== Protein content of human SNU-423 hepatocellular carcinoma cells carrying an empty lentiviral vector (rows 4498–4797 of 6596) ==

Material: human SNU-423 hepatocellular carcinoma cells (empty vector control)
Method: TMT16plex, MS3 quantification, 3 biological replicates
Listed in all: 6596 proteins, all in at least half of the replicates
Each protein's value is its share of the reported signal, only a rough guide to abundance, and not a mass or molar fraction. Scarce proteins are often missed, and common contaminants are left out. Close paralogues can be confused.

Gene name	Share (ppm)
SMYD3	20
AHR	20
KIAA2013	20
MIF4GD	20
MAP3K20	20
SLC43A3	20
KIAA1143	20
PARP12	20
INTS11	20
RETREG3	20
TSPO	20
MRPL23	20
STEEP1	20
BOD1	20
PTDSS2	20
NFIC	20
RBPMS	20
AIDA	20
MYADM	20
ATP5MJ	20
CD99	20
TLE1	20
CCNB2	20
NDUFB8	20
BIN3	20
BRD2	20
PUS7L	20
DDHD1	20
MAN2A2	20
OFD1	20
EME1	20
PPP3CB	20
EDRF1	20
SERPINF1	20
INPP5K	20
RHOB	20
ZNF800	20
SNX14	20
STX8	20
TAF5L	20
BBX	20
GINS2	20
XXYLT1	20
EPM2AIP1	20
VIPAS39	20
ATP6AP1	20
ANO10	20
PMF1	20
KYAT1	20
THEM4	20
OTUD7B	20
CTNNAL1	20
COL4A2	20
SNUPN	20
MVB12A	20
COX16	19
AP1S1	19
CHST14	19
XPNPEP3	19
CHMP7	19
JUNB	19
CAPN7	19
UBL5	19
CORO1A	19
ATPAF2	19
ATG2B	19
RNF181	19
SETDB1	19
WEE1	19
BUD23	19
PHF23	19
DNAJC21	19
AAGAB	19
NKTR	19
QSER1	19
RCOR1	19
POLR3B	19
ACAD8	19
HPS3	19
SLU7	19
PLP2	19
DHRS11	19
TSPAN6	19
BIRC2	19
CEP290	19
COX7A2L	19
DIPK2A	19
KIAA1671	19
TAMM41	19
F8A1	19
VMA22	19
CENPC	19
MBD1	19
CDCA3	19
TMEM126A	19
RCOR3	19
SQLE	19
EIPR1	19
ZNF292	19
METTL5	19
TTLL4	19
MED8	19
MTSS2	19
ZZEF1	19
LRRC58	19
KIF18A	19
NDUFB5	19
AURKA	19
COPRS	19
WDR13	19
RGS10	19
NHSL1	19
DNAJB2	19
STK11IP	19
TAB2	19
DENND2B	19
THEM6	19
TP53	19
DHRS1	19
SH3PXD2B	19
PHF10	19
FNTA	19
CDH12	19
ACP2	19
DTD1	19
POLR2D	19
TOPBP1	19
ANXA9	19
HYCC1	19
GTF2B	19
NID2	19
ATP7A	19
SNX8	19
ASMTL	19
SEPHS2	19
MTMR6	19
PTMS	19
RALGAPA1	19
CYBC1	19
METTL16	18
EXOC6B	18
MOCS2	18
ARMH3	18
SMAD4	18
VMA12	18
EXOSC8	18
ZNF330	18
RBBP9	18
FAM8A1	18
FMNL2	18
ZSWIM8	18
GOLPH3L	18
DPH5	18
DERL1	18
PXDN	18
WDR91	18
RAB12	18
RSRC1	18
DHRS7B	18
KIDINS220	18
FIGNL1	18
DCP2	18
TADA2B	18
LPCAT3	18
SDE2	18
MTMR12	18
BECN1	18
ZFAND3	18
B4GAT1	18
TRAPPC9	18
MAK16	18
PLCB1	18
MEAF6	18
BRD1	18
LSM7	18
DDX59	18
FAAP100	18
CFAP20	18
NOP9	18
MAP2K4	18
MEX3D	18
SLC25A19	18
CDK5RAP1	18
HAUS4	18
ABCB6	18
KIAA0930	18
H3-3A	18
HID1	18
TRMT6	18
WDR45	18
NCAPH2	18
SCML2	18
PDSS2	18
ITPRIP	18
C1orf50	18
PRPF18	18
NFIX	18
TYMS	18
KLC3	18
STK38L	18
MID1IP1	18
MIS12	18
FUT11	18
THNSL1	18
RBMS1	18
TANK	18
NACC1	17
GEMIN6	17
PATJ	17
NFYB	17
BCL10	17
PROCR	17
HMG20A	17
NSMCE4A	17
SETD2	17
DNPH1	17
FN3K	17
SUMF1	17
RAD1	17
OSBPL2	17
CEP78	17
INO80	17
NIT1	17
CUSTOS	17
PHYHIPL	17
RAB31	17
BRI3BP	17
EEF1A2	17
HSBP1	17
CBLL1	17
TNFAIP2	17
KCTD10	17
MCUR1	17
RPP38	17
PRKAA2	17
FAM210A	17
LAMB2	17
CROT	17
RINT1	17
ZMYND11	17
HELZ	17
KIF1B	17
CTSH	17
RIOK2	17
PGAM2	17
SPART	17
HABP4	17
ZCRB1	17
PI4KB	17
MAP4K3	17
RPS6KB2	17
PJA2	17
CRYBG3	17
PRKCD	17
IRAK1	17
OSBPL10	17
PMS1	17
PEX5	17
ASDURF	17
MRPL18	17
IFT25	17
ATP8B1	17
GTSE1	17
TM9SF1	17
PIK3R2	17
TDP1	17
SYPL1	17
TRAPPC12	17
POLG2	17
BNIP3	17
POM121C	17
APOBEC3C	17
ANXA8L1	17
TAF8	17
MFSD10	17
CCNL1	17
STEAP3	17
PDCD2	17
TMED1	17
UQCRH	17
RSBN1	17
ABHD17B	16
CDYL	16
DLG5	16
TMX4	16
AFTPH	16
HERC1	16
CRIM1	16
COBL	16
BCKDK	16
GOLT1B	16
KHDRBS3	16
ALG6	16
RAB2B	16
NME6	16
PSMG3	16
LPIN1	16
POLR3E	16
SH3D19	16
DTX3L	16